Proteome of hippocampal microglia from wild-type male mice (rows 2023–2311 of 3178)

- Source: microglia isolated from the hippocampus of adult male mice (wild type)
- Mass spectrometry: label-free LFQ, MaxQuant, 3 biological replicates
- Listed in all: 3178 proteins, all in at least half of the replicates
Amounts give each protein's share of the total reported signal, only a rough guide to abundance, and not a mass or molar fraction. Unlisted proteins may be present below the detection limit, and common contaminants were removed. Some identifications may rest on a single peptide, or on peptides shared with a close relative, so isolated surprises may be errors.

2023. Tacc1: 42 ppm
2024. Stxbp1: 42 ppm
2025. Rbm17: 42 ppm
2026. Mta1: 42 ppm
2027. Acp2: 42 ppm
2028. Prpsap1: 42 ppm
2029. Ube2g2: 42 ppm
2030. Plcg1: 41 ppm
2031. Srek1: 41 ppm
2032. Sec14l2: 41 ppm
2033. Clns1a: 41 ppm
2034. Apoo: 41 ppm
2035. Itsn1: 41 ppm
2036. Nae1: 41 ppm
2037. Czib: 41 ppm
2038. Cul1: 41 ppm
2039. Gphn: 41 ppm
2040. Gclc: 41 ppm
2041. Fahd1: 41 ppm
2042. Casp1: 41 ppm
2043. Parp3: 41 ppm
2044. Grpel1: 41 ppm
2045. Ngp: 41 ppm
2046. Micos13: 41 ppm
2047. Slirp: 41 ppm
2048. Dock9: 41 ppm
2049. Ranbp1: 41 ppm
2050. Stim1: 41 ppm
2051. Rtn4: 40 ppm
2052. Ap1s2: 40 ppm
2053. Zcchc8: 40 ppm
2054. Itga1: 40 ppm
2055. Cd59a: 40 ppm
2056. Bles03: 40 ppm
2057. Trim12c: 40 ppm
2058. Akap9: 40 ppm
2059. Dync1li2: 40 ppm
2060. Prkag1: 40 ppm
2061. Rpa3: 40 ppm
2062. Thoc3: 40 ppm
2063. Rilpl1: 40 ppm
2064. Col1a1: 40 ppm
2065. Fkbp8: 40 ppm
2066. Uchl3: 40 ppm
2067. Atg7: 40 ppm
2068. Nfyb: 40 ppm
2069. Lipa: 40 ppm
2070. Ccdc141: 40 ppm
2071. Cad: 40 ppm
2072. Rap1a: 39 ppm
2073. Tfam: 39 ppm
2074. Nudt7: 39 ppm
2075. Afg3l2: 39 ppm
2076. Usp24: 39 ppm
2077. Babam2: 39 ppm
2078. Rpl24: 39 ppm
2079. Mpeg1: 39 ppm
2080. Vps39: 39 ppm
2081. Phf5a: 39 ppm
2082. Cux1: 39 ppm
2083. Stx6: 39 ppm
2084. Pnn: 39 ppm
2085. Timm10: 39 ppm
2086. Rab3gap2: 39 ppm
2087. Cul2: 39 ppm
2088. Srp19: 39 ppm
2089. Slc12a9: 39 ppm
2090. Stk10: 39 ppm
2091. Rad23a: 39 ppm
2092. Faim: 39 ppm
2093. Arhgef1: 39 ppm
2094. Arhgap5: 39 ppm
2095. Dnajb1: 39 ppm
2096. Nck1: 39 ppm
2097. Samm50: 39 ppm, seen in 2 of 3
2098. Ybx1: 39 ppm
2099. Trim25: 39 ppm
2100. Chordc1: 39 ppm
2101. Nagk: 39 ppm
2102. Ikbkg: 38 ppm
2103. Paf1: 38 ppm
2104. Tmx1: 38 ppm
2105. Fkbp9: 38 ppm
2106. Tnpo2: 38 ppm
2107. Exoc5: 38 ppm
2108. Commd7: 38 ppm
2109. Dock4: 38 ppm
2110. Ca4: 38 ppm
2111. Ca12: 38 ppm
2112. Ncoa5: 38 ppm
2113. Ggps1: 38 ppm
2114. Wdr26: 38 ppm
2115. Cryab: 38 ppm
2116. Naprt: 38 ppm
2117. Was: 38 ppm
2118. Btd: 38 ppm
2119. Smarcb1: 38 ppm
2120. Gpsm3: 38 ppm
2121. Cnbp: 37 ppm
2122. Rela: 37 ppm
2123. Scamp1: 37 ppm
2124. Ankrd44: 37 ppm
2125. Khdrbs3: 37 ppm
2126. Vamp8: 37 ppm
2127. Mars1: 37 ppm
2128. Nup43: 37 ppm
2129. Tapbp: 37 ppm
2130. Ly86: 37 ppm
2131. Nqo2: 37 ppm
2132. Washc5: 37 ppm
2133. Sorbs1: 37 ppm
2134. Clint1: 37 ppm
2135. Rps26: 37 ppm
2136. Cobll1: 37 ppm
2137. Pnpo: 37 ppm
2138. Rpl26: 37 ppm
2139. Ncbp2: 37 ppm
2140. Ago1: 37 ppm
2141. Psmd4: 37 ppm
2142. Pcyox1l: 37 ppm
2143. Smndc1: 37 ppm
2144. Dhrs7: 37 ppm
2145. Mapkapk2: 36 ppm
2146. Sh3gl1: 36 ppm
2147. Grk2: 36 ppm
2148. Ddx3y: 36 ppm
2149. Ap3m2: 36 ppm
2150. Nup88: 36 ppm
2151. Poldip2: 36 ppm
2152. Naa50: 36 ppm
2153. Rock1: 36 ppm
2154. Fyb1: 36 ppm
2155. Dynlt3: 36 ppm
2156. Tbl1x: 36 ppm
2157. Washc4: 36 ppm
2158. Sec16a: 36 ppm
2159. Coasy: 36 ppm
2160. Klc1: 36 ppm
2161. Oxr1: 36 ppm
2162. Gosr1: 36 ppm
2163. Commd4: 36 ppm
2164. Myo6: 36 ppm
2165. Prpf38a: 35 ppm
2166. Ppp4r2: 35 ppm
2167. Eipr1: 35 ppm
2168. Cpsf2: 35 ppm
2169. Timm8b: 35 ppm
2170. Nolc1: 35 ppm
2171. Rabep2: 35 ppm
2172. Arhgef2: 35 ppm
2173. Stat5b/Stat5a: 35 ppm
2174. Golga5: 35 ppm
2175. Ttc38: 35 ppm
2176. Ndufaf7: 35 ppm
2177. Aip: 35 ppm
2178. Acbd5: 35 ppm
2179. Ctcf: 35 ppm
2180. Uba7: 35 ppm
2181. Tm9sf4: 35 ppm
2182. Capn1: 35 ppm
2183. Rbm5: 35 ppm
2184. Acy1: 35 ppm
2185. Pals1: 35 ppm
2186. Son: 35 ppm
2187. Enpp4: 35 ppm
2188. Rab3gap1: 35 ppm
2189. Bcl2l13: 35 ppm
2190. Tmx4: 35 ppm
2191. Gtpbp1: 35 ppm
2192. Nup37: 35 ppm
2193. Napg: 35 ppm
2194. Adpgk: 35 ppm
2195. Exoc8: 34 ppm
2196. Parva: 34 ppm
2197. Fcgr1: 34 ppm
2198. Poglut3: 34 ppm
2199. Vps41: 34 ppm
2200. App: 34 ppm
2201. Dtd2: 34 ppm
2202. Ifi35: 34 ppm
2203. Crot: 34 ppm
2204. Aspscr1: 34 ppm
2205. Sf3b5: 34 ppm
2206. Slc25a22: 34 ppm
2207. Chmp4b: 34 ppm
2208. Trappc2: 34 ppm
2209. Ciapin1: 34 ppm
2210. Epn1: 34 ppm
2211. Zmpste24: 34 ppm
2212. Thoc1: 34 ppm
2213. Metap1: 33 ppm
2214. Ptpra: 33 ppm
2215. Nif3l1: 33 ppm
2216. Dtd1: 33 ppm
2217. Hdhd2: 33 ppm
2218. Ndufa11: 33 ppm
2219. Thumpd1: 33 ppm
2220. Pik3r1: 33 ppm
2221. Msra: 33 ppm
2222. Dlg3: 33 ppm
2223. Pdk2: 33 ppm
2224. Atp13a1: 33 ppm
2225. Fto: 33 ppm
2226. Nit2: 33 ppm
2227. Idi1: 33 ppm
2228. Stt3b: 33 ppm
2229. Xpnpep3: 33 ppm
2230. Snapin: 33 ppm
2231. Mthfsl: 33 ppm
2232. Gorasp2: 33 ppm
2233. Plod3: 33 ppm
2234. Mapk9: 32 ppm
2235. Ppp4c: 32 ppm
2236. Snap23: 32 ppm
2237. Cpne6: 32 ppm
2238. Atad1: 32 ppm
2239. Atad3a: 32 ppm
2240. Rps6ka3: 32 ppm
2241. Ddi2: 32 ppm
2242. Flot1: 32 ppm
2243. Gfer: 32 ppm
2244. Gfus: 32 ppm
2245. Pals2: 32 ppm
2246. Odr4: 32 ppm
2247. Pcif1: 32 ppm
2248. Rbm7: 32 ppm
2249. Eif4g3: 32 ppm
2250. Ublcp1: 32 ppm
2251. Numb: 32 ppm
2252. Ddx39a: 32 ppm
2253. Tifa: 32 ppm
2254. Ptrh2: 32 ppm
2255. Dcaf7: 32 ppm
2256. Grap: 31 ppm
2257. Nudt3: 31 ppm
2258. Eef1e1: 31 ppm
2259. Actr1b: 31 ppm
2260. Chmp7: 31 ppm
2261. Cpped1: 31 ppm
2262. Nudt16l1: 31 ppm
2263. Paox: 31 ppm
2264. Akt2: 31 ppm
2265. Ndufa7: 31 ppm
2266. Ufm1: 31 ppm
2267. Tcirg1: 31 ppm
2268. Rabep1: 31 ppm
2269. Atxn10: 31 ppm
2270. Dlgap4: 31 ppm
2271. Lrrc47: 31 ppm
2272. Wdr12: 31 ppm
2273. Psmb10: 31 ppm
2274. Ugdh: 31 ppm
2275. Cbl: 31 ppm
2276. Sccpdh: 31 ppm
2277. Vps33a: 31 ppm
2278. Prkaa1: 31 ppm
2279. Gde1: 31 ppm, seen in 2 of 3
2280. Rap2a: 31 ppm, seen in 2 of 3
2281. Rpl37a: 31 ppm
2282. Exosc4: 31 ppm
2283. Rab22a: 31 ppm
2284. Ubxn7: 30 ppm
2285. Adk: 30 ppm
2286. Chmp3: 30 ppm
2287. Tle3: 30 ppm
2288. Ocln: 30 ppm
2289. Atg3: 30 ppm
2290. Acot7: 30 ppm
2291. Zpr1: 30 ppm
2292. Vps37b: 30 ppm
2293. Nedd4: 30 ppm
2294. Grsf1: 30 ppm
2295. Kdm1a: 30 ppm
2296. Soat1: 30 ppm
2297. Tbcel: 30 ppm
2298. Ubxn4: 30 ppm
2299. Edc4: 30 ppm
2300. Pip4k2c: 30 ppm
2301. Usp15: 30 ppm
2302. Mtnd4: 30 ppm
2303. Nudt14: 30 ppm
2304. Mpc2: 30 ppm, seen in 2 of 3
2305. Mospd1: 30 ppm
2306. Ppm1a: 30 ppm
2307. Gng2: 30 ppm
2308. Aimp2: 30 ppm
2309. Fyco1: 30 ppm
2310. Irf8: 30 ppm
2311. Ethe1: 30 ppm